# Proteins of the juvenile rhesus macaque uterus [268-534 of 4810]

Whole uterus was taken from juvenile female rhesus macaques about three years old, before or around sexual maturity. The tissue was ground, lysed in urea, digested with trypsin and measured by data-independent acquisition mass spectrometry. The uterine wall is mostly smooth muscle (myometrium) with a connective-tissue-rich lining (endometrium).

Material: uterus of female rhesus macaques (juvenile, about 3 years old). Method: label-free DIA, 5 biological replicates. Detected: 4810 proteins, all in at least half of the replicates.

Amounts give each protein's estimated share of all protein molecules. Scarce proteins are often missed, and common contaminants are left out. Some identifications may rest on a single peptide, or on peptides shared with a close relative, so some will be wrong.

| rank | gene or accession | protein | abundance (%) | found in |
| --- | --- | --- | --- | --- |
| 268 | RAB1B | small monomeric GTPase | 0.029 | 5/5 |
| 269 | SLC25A43 | Solute carrier family 25 member 43 | 0.029 | 5/5 |
| 270 | OSBPL9 | Oxysterol-binding protein | 0.029 | 5/5 |
| 271 | CCT3 | T-complex protein 1 subunit gamma | 0.029 | 5/5 |
| 272 | EGK_18628 | Ig-like domain-containing protein | 0.029 | 5/5 |
| 273 | AKR1B10 | Aldo-keto reductase family 1 member B10 | 0.029 | 5/5 |
| 274 | EGK_19480 | Peptidyl-prolyl cis-trans isomerase | 0.029 | 5/5 |
| 275 | PRDX5 | Peroxiredoxin-5 | 0.028 | 5/5 |
| 276 | A0A1D5Q1G9 |  | 0.028 | 5/5 |
| 277 | ARF1 | ADP-ribosylation factor | 0.028 | 5/5 |
| 278 | F6WIP3 |  | 0.028 | 5/5 |
| 279 | DONSON | ATP synthase peripheral stalk subunit OSCP, mitochondrial | 0.028 | 5/5 |
| 280 | HBA | Hemoglobin subunit alpha | 0.028 | 4/5 |
| 281 | HSPA2 | Heat shock-related 70 kDa protein 2 | 0.028 | 5/5 |
| 282 | SRI | Sorcin | 0.028 | 5/5 |
| 283 | HP1BP3 | Heterochromatin protein 1-binding protein 3 | 0.027 | 5/5 |
| 284 | A0A1D5Q473 |  | 0.027 | 5/5 |
| 285 | SORBS1 | Sorbin and SH3 domain-containing protein 1 isoform 5 | 0.027 | 5/5 |
| 286 | ST13 | ST13 Hsp70 interacting protein | 0.027 | 5/5 |
| 287 | HNRNPM | Heterogeneous nuclear ribonucleoprotein M | 0.027 | 5/5 |
| 288 | A0A1D5QX99 |  | 0.027 | 5/5 |
| 289 | A0A1D5R005 |  | 0.027 | 5/5 |
| 290 | FERMT2 | Fermitin family homolog 2 isoform 2 | 0.027 | 5/5 |
| 291 | HSPCA | Heat shock 90kDa protein 1, alpha | 0.027 | 5/5 |
| 292 | HPX | Hemopexin | 0.027 | 5/5 |
| 293 | ESD | S-formylglutathione hydrolase | 0.026 | 5/5 |
| 294 | TNS1 | Tensin 1 | 0.026 | 5/5 |
| 295 | Q9TS71 | CALRETICULIN=RUBELLA virus RNA binding protein | 0.026 | 5/5 |
| 296 | SERPINH1 | Serpin H1 | 0.026 | 5/5 |
| 297 | RAB6A | small monomeric GTPase | 0.026 | 5/5 |
| 298 | EIF4A2 | RNA helicase | 0.026 | 5/5 |
| 299 | RAC1 | small monomeric GTPase | 0.026 | 5/5 |
| 300 | FGB | Fibrinogen beta chain | 0.025 | 5/5 |
| 301 | A0A1D5Q9M8 |  | 0.025 | 5/5 |
| 302 | GDI2 | Rab GDP dissociation inhibitor | 0.025 | 5/5 |
| 303 | LAMB2 | Laminin subunit beta-2 | 0.025 | 5/5 |
| 304 | GNB1 | Guanine nucleotide-binding protein G(I)/G(S)/G(T) subunit beta-1 | 0.025 | 5/5 |
| 305 | RPL12 | Large ribosomal subunit protein uL11 | 0.025 | 5/5 |
| 306 | HNRNPH3 | Heterogeneous nuclear ribonucleoprotein H3 isoform a | 0.025 | 5/5 |
| 307 | LRP2 | Low-density lipoprotein receptor-related protein 2 | 0.025 | 5/5 |
| 308 | TUBA1B | Tubulin alpha chain | 0.024 | 5/5 |
| 309 | CORO1B | Coronin | 0.024 | 5/5 |
| 310 | GNAI2 | Guanine nucleotide-binding protein G(i) subunit alpha-2 | 0.024 | 5/5 |
| 311 | EEF2 | Elongation factor 2 | 0.024 | 5/5 |
| 312 | EGK_14499 | Adenylyl cyclase-associated protein | 0.024 | 5/5 |
| 313 | F6TVL9 |  | 0.024 | 5/5 |
| 314 | A0A1D5QP73 |  | 0.024 | 5/5 |
| 315 | PLG | Plasminogen | 0.024 | 5/5 |
| 316 | HIST1H4H | Histone H4 | 0.024 | 5/5 |
| 317 | CAVIN2 | Caveolae associated protein 2 | 0.024 | 5/5 |
| 318 | GLO1 | Lactoylglutathione lyase | 0.024 | 5/5 |
| 319 | A0A1D5R456 |  | 0.024 | 5/5 |
| 320 | STK11 | ATP synthase F(1) complex subunit delta, mitochondrial | 0.023 | 5/5 |
| 321 | EGK_12095 | Serotransferrin | 0.023 | 4/5 |
| 322 | TGFB1I1 | Transforming growth factor beta-1-induced transcript 1 protein | 0.023 | 5/5 |
| 323 | H9H2N4 |  | 0.023 | 5/5 |
| 324 | UBA1 | Ubiquitin-like modifier-activating enzyme 1 | 0.023 | 5/5 |
| 325 | SFPQ | Splicing factor proline and glutamine rich | 0.023 | 5/5 |
| 326 | A0A1D5R7T7 |  | 0.023 | 5/5 |
| 327 | GPI | Glucose-6-phosphate isomerase | 0.023 | 5/5 |
| 328 | CDC42 | Cell division control protein 42 homolog | 0.023 | 5/5 |
| 329 | YWHAG | 14-3-3 protein gamma | 0.023 | 5/5 |
| 330 | F6VZ47 |  | 0.023 | 5/5 |
| 331 | A0A1D5Q6M3 |  | 0.023 | 5/5 |
| 332 | F7BS81 |  | 0.023 | 5/5 |
| 333 | ANXA1 | Annexin | 0.023 | 5/5 |
| 334 | LMOD1 | Leiomodin-1 | 0.023 | 5/5 |
| 335 | A0A1D5QW22 |  | 0.023 | 5/5 |
| 336 | F7BSH9 |  | 0.023 | 5/5 |
| 337 | FGA | Fibrinogen alpha chain | 0.023 | 5/5 |
| 338 | ETFB | Electron transfer flavoprotein subunit beta | 0.022 | 5/5 |
| 339 | F6VS17 |  | 0.022 | 5/5 |
| 340 | BLVRB | Flavin reductase (NADPH) | 0.022 | 5/5 |
| 341 | CLTC | Clathrin heavy chain | 0.022 | 5/5 |
| 342 | CFAP44 | Cilia- and flagella-associated protein 44 | 0.022 | 4/5 |
| 343 | GCN1 | 60S acidic ribosomal protein P0 | 0.022 | 5/5 |
| 344 | GOT2 | Aspartate aminotransferase | 0.022 | 5/5 |
| 345 | A0A1D5QWZ3 |  | 0.022 | 5/5 |
| 346 | A0A1D5QU34 |  | 0.022 | 5/5 |
| 347 | F6QAX2 | Tubulin beta chain | 0.022 | 5/5 |
| 348 | ACTR3 | Actin-related protein 3 | 0.022 | 5/5 |
| 349 | KHSRP | Far upstream element-binding protein 2 | 0.022 | 5/5 |
| 350 | TMEM94 | Transmembrane protein 94 | 0.022 | 5/5 |
| 351 | ARHGDIA | Rho GDP-dissociation inhibitor 1 | 0.022 | 5/5 |
| 352 | ORM1 | Alpha-1-acid glycoprotein | 0.021 | 5/5 |
| 353 | EFEMP1 | EGF-containing fibulin-like extracellular matrix protein 1 | 0.021 | 5/5 |
| 354 | EGK_17229 | Calnexin | 0.021 | 5/5 |
| 355 | EGK_16080 | Peptidyl-prolyl cis-trans isomerase | 0.021 | 5/5 |
| 356 | I2CUW4 |  | 0.021 | 5/5 |
| 357 | EGK_04544 | Peptidyl-prolyl cis-trans isomerase | 0.021 | 5/5 |
| 358 | F7EVM9 |  | 0.021 | 5/5 |
| 359 | A0A1D5RJF7 |  | 0.021 | 5/5 |
| 360 | SERPINB6 | Serpin B6 | 0.021 | 5/5 |
| 361 | SERPINB9 | Serpin B9 | 0.021 | 5/5 |
| 362 | A0A1D5QJJ6 |  | 0.021 | 5/5 |
| 363 | TGM2 | Protein-glutamine gamma-glutamyltransferase 2 | 0.021 | 5/5 |
| 364 | RPS28 | Small ribosomal subunit protein eS28 | 0.021 | 5/5 |
| 365 | F7HH64 |  | 0.021 | 5/5 |
| 366 | SPTBN1 | Spectrin beta chain | 0.021 | 5/5 |
| 367 | SERPINC1 | Antithrombin-III | 0.021 | 5/5 |
| 368 | F7HUG3 |  | 0.02 | 5/5 |
| 369 | SEPTIN9 | Septin 9 | 0.02 | 5/5 |
| 370 | RPL29 | 60S ribosomal protein L29 | 0.02 | 5/5 |
| 371 | TMPO | Thymopoietin | 0.02 | 5/5 |
| 372 | MYADM | Myeloid-associated differentiation marker | 0.02 | 5/5 |
| 373 | A0A1D5QNS3 |  | 0.02 | 5/5 |
| 374 | ILK | Scaffold protein ILK | 0.02 | 5/5 |
| 375 | ATP5F1C | ATP synthase subunit gamma | 0.02 | 5/5 |
| 376 | MYO1C | Unconventional myosin-Ic | 0.02 | 5/5 |
| 377 | XRCC6 | X-ray repair cross-complementing protein 6 | 0.02 | 5/5 |
| 378 | TPM4 | Tropomyosin 4 | 0.02 | 5/5 |
| 379 | F6QN95 |  | 0.02 | 5/5 |
| 380 | FBXO11 | F-box only protein 11 | 0.019 | 5/5 |
| 381 | ARPC4 | Actin-related protein 2/3 complex subunit 4 | 0.019 | 5/5 |
| 382 | NUTF2 | Nuclear transport factor 2 | 0.019 | 5/5 |
| 383 | SRSF7 | Serine and arginine rich splicing factor 7 | 0.019 | 5/5 |
| 384 | PPP2CB | Serine/threonine-protein phosphatase | 0.019 | 5/5 |
| 385 | MYH10 | Myosin-10 | 0.019 | 5/5 |
| 386 | ACTN4 | Actinin alpha 4 | 0.019 | 5/5 |
| 387 | I0FHL1 |  | 0.019 | 5/5 |
| 388 | SMTN | Smoothelin | 0.019 | 5/5 |
| 389 | CFL2 | Cofilin-2 | 0.019 | 5/5 |
| 390 | A0A1D5QNL2 |  | 0.019 | 5/5 |
| 391 | SERPINA3 | Alpha-1-antichymotrypsin | 0.019 | 5/5 |
| 392 | GLUD1 | Glutamate dehydrogenase 1, mitochondrial | 0.019 | 5/5 |
| 393 | COL18A1 | Collagen type XVIII alpha 1 chain | 0.019 | 5/5 |
| 394 | TES | Testin | 0.019 | 5/5 |
| 395 | A0A1D5Q5N4 |  | 0.019 | 5/5 |
| 396 | MPST | Sulfurtransferase | 0.018 | 5/5 |
| 397 | RPL10 | Ribosomal protein L10 | 0.018 | 5/5 |
| 398 | F7EFW1 | Ectonucleoside triphosphate diphosphohydrolase 1 | 0.018 | 5/5 |
| 399 | RRAS | RAS related | 0.018 | 5/5 |
| 400 | F7DKI0 | Ig-like domain-containing protein | 0.018 | 5/5 |
| 401 | EGK_02797 | tRNA (uracil-5-)-methyltransferase homolog A | 0.018 | 5/5 |
| 402 | A0A1D5QMI0 |  | 0.018 | 5/5 |
| 403 | F7DBT5 |  | 0.018 | 5/5 |
| 404 | HNRNPA1 | Heteroous nuclear ribonucleoprotein A1 | 0.018 | 5/5 |
| 405 | EGK_08894 | Beta-2-glycoprotein 1 | 0.018 | 5/5 |
| 406 | EHD1 | EH domain-containing protein 1 | 0.018 | 5/5 |
| 407 | ATP5E | ATP synthase F1 subunit epsilon | 0.018 | 5/5 |
| 408 | ANXA4 | Annexin | 0.018 | 5/5 |
| 409 | F6ZLR4 |  | 0.018 | 5/5 |
| 410 | HADHA | enoyl-CoA hydratase | 0.018 | 5/5 |
| 411 | TUFM | Elongation factor Tu | 0.018 | 5/5 |
| 412 | PTGIS | Prostacyclin synthase | 0.018 | 5/5 |
| 413 | MT-CO2 | Cytochrome c oxidase subunit 2 | 0.018 | 5/5 |
| 414 | CNN2 | Calponin | 0.018 | 5/5 |
| 415 | RPS16 | Small ribosomal subunit protein uS9 | 0.018 | 5/5 |
| 416 | A0A1D5RIU6 |  | 0.018 | 5/5 |
| 417 | A0A059TER6 | Microtubule-associated protein | 0.018 | 5/5 |
| 418 | PYCR3 | Elongation factor 1-delta | 0.018 | 5/5 |
| 419 | PLEC | Plectin | 0.018 | 5/5 |
| 420 | EGK_07504 | Collagen alpha-1(XV) chain | 0.018 | 5/5 |
| 421 | LOC706087 | 40S ribosomal protein S12 | 0.018 | 5/5 |
| 422 | A0A1D5Q585 |  | 0.018 | 5/5 |
| 423 | RHOA | Ras homolog family member A | 0.018 | 5/5 |
| 424 | CD44 | CD44 antigen | 0.018 | 5/5 |
| 425 | A0A1D5QJ12 |  | 0.017 | 5/5 |
| 426 | HADH | Hydroxyacyl-coenzyme A dehydrogenase, mitochondrial | 0.017 | 5/5 |
| 427 | CENPVL3 | Centromere protein V like 3 | 0.017 | 5/5 |
| 428 | CS | Citrate synthase | 0.017 | 5/5 |
| 429 | EGK_18625 | Ig-like domain-containing protein | 0.017 | 5/5 |
| 430 | F6TSQ5 |  | 0.017 | 5/5 |
| 431 | RAB11B | small monomeric GTPase | 0.017 | 5/5 |
| 432 | EGK_11809 | Histidine-rich glycoprotein | 0.017 | 5/5 |
| 433 | A0A1D5Q901 |  | 0.017 | 5/5 |
| 434 | ALDH9A1 | 4-trimethylaminobutyraldehyde dehydrogenase | 0.017 | 5/5 |
| 435 | A0A1D5R289 |  | 0.017 | 5/5 |
| 436 | PDHA1 | Pyruvate dehydrogenase E1 component subunit alpha | 0.017 | 5/5 |
| 437 | A0A1D5QRL3 |  | 0.017 | 5/5 |
| 438 | ILF2 | Interleukin enhancer-binding factor 2 | 0.017 | 5/5 |
| 439 | RPN1 | Dolichyl-diphosphooligosaccharide--protein glycosyltransferase subunit 1 | 0.017 | 5/5 |
| 440 | CCT8 | T-complex protein 1 subunit theta | 0.017 | 5/5 |
| 441 | P4HB | Protein disulfide-isomerase | 0.017 | 5/5 |
| 442 | STIP1 | Stress-induced-phosphoprotein 1 | 0.016 | 5/5 |
| 443 | PGM1 | Phosphoglucomutase 1 | 0.016 | 5/5 |
| 444 | LOC703365 | Heteroous nuclear ribonucleoprotein H2 | 0.016 | 5/5 |
| 445 | F6WA43 | Uncharacterized protein | 0.016 | 5/5 |
| 446 | HDGFL2 | Hepatoma-derived growth factor-related protein 2 | 0.016 | 5/5 |
| 447 | C9 | Complement component C9 | 0.016 | 5/5 |
| 448 | S100A11 | Protein S100 | 0.016 | 5/5 |
| 449 | LOC711061 | All-trans-retinol dehydrogenase [NAD(+)] ADH7 | 0.016 | 5/5 |
| 450 | UQCRC1 | Cytochrome b-c1 complex subunit 1, mitochondrial | 0.016 | 5/5 |
| 451 | A0A1D5QS65 |  | 0.016 | 5/5 |
| 452 | DYNLL2 | Dynein light chain | 0.016 | 5/5 |
| 453 | H1-10 | H1.10 linker histone | 0.016 | 5/5 |
| 454 | BLVRA | Biliverdin reductase A | 0.016 | 5/5 |
| 455 | NONO | Non-POU domain-containing octamer-binding protein | 0.016 | 5/5 |
| 456 | CLIC1 | Chloride intracellular channel protein | 0.016 | 5/5 |
| 457 | DNPEP | Aspartyl aminopeptidase | 0.016 | 5/5 |
| 458 | ARHGAP1 | Rho GTPase-activating protein 1 | 0.016 | 5/5 |
| 459 | A0A1D5QIR6 |  | 0.016 | 5/5 |
| 460 | F6ZCC4 |  | 0.016 | 5/5 |
| 461 | CLEC3B | C-type lectin domain family 3 member B | 0.016 | 5/5 |
| 462 | GTF3C4 | Ral transcription factor IIIC subunit 4 | 0.016 | 5/5 |
| 463 | EGK_10119 | KN motif and ankyrin repeat domain-containing protein 2 | 0.015 | 5/5 |
| 464 | COMT | Catechol O-methyltransferase | 0.015 | 5/5 |
| 465 | PPP1CA | Serine/threonine-protein phosphatase | 0.015 | 5/5 |
| 466 | CDO1 | Cysteine dioxygenase | 0.015 | 5/5 |
| 467 | PPP2R1A | Protein phosphatase 2 scaffold subunit Aalpha | 0.015 | 5/5 |
| 468 | ADK | Adenosine kinase | 0.015 | 5/5 |
| 469 | TNXB | Tenascin XB | 0.015 | 5/5 |
| 470 | EGK_20021 | ADP-ribosylation factor-like protein 3 | 0.015 | 5/5 |
| 471 | RBMX | Heterogeneous nuclear ribonucleoprotein G isoform 1 | 0.015 | 5/5 |
| 472 | PDLIM4 | PDZ and LIM domain protein 4 | 0.015 | 5/5 |
| 473 | PTK7 | Inactive tyrosine-protein kinase 7 | 0.015 | 5/5 |
| 474 | EGK_01892 | Torsin-1A-interacting protein 1 | 0.015 | 5/5 |
| 475 | RPLP1 | Large ribosomal subunit protein P1 | 0.015 | 5/5 |
| 476 | CAPZB | F-actin-capping protein subunit beta | 0.015 | 5/5 |
| 477 | EGK_15956 | All-trans-retinol dehydrogenase [NAD(+)] ADH7 | 0.015 | 5/5 |
| 478 | F6S3E9 |  | 0.015 | 5/5 |
| 479 | TMEM43 | Transmembrane protein 43 | 0.015 | 5/5 |
| 480 | COG2 | Conserved oligomeric Golgi complex subunit 2 | 0.015 | 5/5 |
| 481 | A0A1D5R0K1 |  | 0.015 | 5/5 |
| 482 | LAMA4 | Laminin subunit alpha-4 | 0.015 | 5/5 |
| 483 | KCTD12 | BTB/POZ domain-containing protein KCTD12 | 0.015 | 5/5 |
| 484 | RAD23B | UV excision repair protein RAD23 | 0.015 | 5/5 |
| 485 | EGK_07808 | IF rod domain-containing protein | 0.015 | 5/5 |
| 486 | ELAVL1 | ELAV-like protein | 0.015 | 5/5 |
| 487 | LANCL1 | Glutathione S-transferase LANCL1 | 0.015 | 5/5 |
| 488 | ARPC5 | Actin-related protein 2/3 complex subunit 5 | 0.015 | 5/5 |
| 489 | G7N104 |  | 0.015 | 3/5 |
| 490 | A0A1D5QC08 |  | 0.014 | 5/5 |
| 491 | YWHAH | 14-3-3 protein eta | 0.014 | 5/5 |
| 492 | A2M | Alpha-2-macroglobulin | 0.014 | 5/5 |
| 493 | RAB7A | Ras-related protein Rab-7a | 0.014 | 5/5 |
| 494 | GPX3 | Glutathione peroxidase | 0.014 | 5/5 |
| 495 | HNRNPUL2 | Heterogeneous nuclear ribonucleoprotein U-like protein 2 | 0.014 | 5/5 |
| 496 | I2CTI4 |  | 0.014 | 5/5 |
| 497 | F6S4I0 |  | 0.014 | 5/5 |
| 498 | F6X8A9 |  | 0.014 | 5/5 |
| 499 | CYCS | Cytochrome c | 0.014 | 5/5 |
| 500 | A0A1D5RAL5 |  | 0.014 | 5/5 |
| 501 | CENPV | Centromere protein V | 0.014 | 5/5 |
| 502 | FN1 | Fibronectin | 0.014 | 5/5 |
| 503 | RAB35 | Ras-related protein Rab-35 | 0.014 | 5/5 |
| 504 | SERPING1 | Plasma protease C1 inhibitor | 0.014 | 5/5 |
| 505 | EGK_16177 | Fibrinogen gamma chain | 0.014 | 5/5 |
| 506 | GSTM4 | Glutathione S-transferase | 0.014 | 5/5 |
| 507 | A0A1D5QU52 |  | 0.014 | 4/5 |
| 508 | LTA4H | Leukotriene A(4) hydrolase | 0.014 | 5/5 |
| 509 | SERPINB8 | Serpin B8 isoform a | 0.014 | 5/5 |
| 510 | LASP1 | LIM and SH3 domain protein 1 | 0.014 | 5/5 |
| 511 | CP | Ceruloplasmin | 0.014 | 5/5 |
| 512 | HEATR1 | HEAT repeat-containing protein 1 | 0.014 | 3/5 |
| 513 | EGK_14307 | Protein disulfide-isomerase | 0.014 | 5/5 |
| 514 | A0A1D5QMG1 |  | 0.014 | 5/5 |
| 515 | F7FGC5 |  | 0.014 | 5/5 |
| 516 | A0A1D5QBY1 |  | 0.014 | 5/5 |
| 517 | A0A1D5REY6 |  | 0.014 | 5/5 |
| 518 | PRKCSH | Glucosidase 2 subunit beta | 0.014 | 5/5 |
| 519 | SLC25A4 | ADP/ATP translocase | 0.014 | 5/5 |
| 520 | DAZAP1 | Cold-inducible RNA-binding protein | 0.014 | 5/5 |
| 521 | A0A1D5QGP4 |  | 0.013 | 5/5 |
| 522 | FSCN1 | Fascin | 0.013 | 5/5 |
| 523 | F7GF13 |  | 0.013 | 5/5 |
| 524 | ITGA1 | Integrin alpha-1 | 0.013 | 5/5 |
| 525 | CLIC4 | Chloride intracellular channel protein | 0.013 | 5/5 |
| 526 | FABP5 | Fatty acid binding protein 5 | 0.013 | 5/5 |
| 527 | CLU | Clusterin | 0.013 | 5/5 |
| 528 | DHX9 | ATP-dependent RNA helicase A | 0.013 | 5/5 |
| 529 | APOD | Apolipoprotein D | 0.013 | 5/5 |
| 530 | GALM | Aldose 1-epimerase | 0.013 | 5/5 |
| 531 | CAND1 | Cullin associated and neddylation dissociated 1 | 0.013 | 5/5 |
| 532 | F7EXJ3 |  | 0.013 | 5/5 |
| 533 | F7G580 |  | 0.013 | 5/5 |
| 534 | EGK_00189 | phosphopyruvate hydratase | 0.013 | 5/5 |